**LOC101092274 Acyl-CoA thioesterase 2 in Felis catus**

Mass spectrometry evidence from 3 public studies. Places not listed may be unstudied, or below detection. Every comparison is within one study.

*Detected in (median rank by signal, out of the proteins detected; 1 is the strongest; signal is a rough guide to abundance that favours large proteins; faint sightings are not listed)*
- renal cortex: rank 540 of 2600 (1 study)
- brain: rank 490 of 1300 (1 study)
- renal medulla: rank 770 of 2400 (1 study)
- heart: rank 370 of 530 (1 study)